**RABG3F Ras-related protein RABG3f in Arabidopsis thaliana**

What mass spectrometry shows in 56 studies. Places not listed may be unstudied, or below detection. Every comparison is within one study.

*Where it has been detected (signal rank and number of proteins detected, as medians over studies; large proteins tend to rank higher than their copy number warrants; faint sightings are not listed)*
• seed	rank 420 of 4600 (2 studies, 240 to 610)
• dry seed	rank 440 of 2800 (1 study)
• cell suspension culture	rank 630 of 4800 (1 study)
• root	rank 730 of 4800 (7 studies, 290 to 3000)
• rosette	rank 800 of 3800 (3 studies, 600 to 2100)
• shoot	rank 880 of 4400 (5 studies, 650 to 3500)
• leaf epidermis (Arabidopsis thaliana with Fusarium graminearum)	rank 800 of 3600 (1 study)
• seedling (Arabidopsis thaliana with Actinacidiphila bryophytorum)	rank 700 of 2400 (1 study)
• seedling	rank 970 of 4200 (16 studies, middle half 860 to 1700)
• seedling (Arabidopsis thaliana with Actinacidiphila cocklensis)	rank 750 of 2400 (1 study)
• whole plant	rank 1200 of 4600 (5 studies, 680 to 4000)
• leaf	rank 1100 of 2800 (11 studies, middle half 910 to 1500)
• cultured cells	rank 1800 of 5100 (2 studies, 940 to 2600)
• leaf epidermis	rank 1900 of 3700 (1 study)

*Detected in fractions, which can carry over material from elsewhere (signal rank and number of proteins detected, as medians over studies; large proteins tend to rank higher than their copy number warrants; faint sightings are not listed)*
• root, plasma membrane	rank 250 of 4800 (1 study)
• leaf, membranes	rank 210 of 2000 (2 studies, 180 to 250)
• seed, polysomes	rank 550 of 5300 (1 study)
• shoot, thylakoids	rank 520 of 2600 (1 study)
• chloroplasts	rank 670 of 3700 (1 study)
• seed, monosomes	rank 1100 of 6300 (1 study)

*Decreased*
• 72 h vs 48 h after imbibition, in seeds of Arabidopsis thaliana Col-0: 9.8× (n=3)
• carbon starvation vs control with carbon, in Arabidopsis thaliana Col-0 plants: 1.8× (n=4)
• carbon starvation vs control with carbon, in atg8 nine-gene mutant, in Arabidopsis thaliana plants: 1.6× (n=4)

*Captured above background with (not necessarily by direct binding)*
• AP-3β-GFP pull-down vs GFP alone, in anti-GFP pull-downs from 7-day-old Arabidopsis thaliana seedlings expressing AP-3β-GFP vs anti-GFP pull-downs from 7-day-old Arabidopsis thaliana seedlings expressing GFP: quantified only in AP-3β-GFP (n=2)

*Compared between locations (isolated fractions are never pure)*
• purified trichomes vs trichome-depleted leaf, in Arabidopsis thaliana: 2.9× higher (n=4)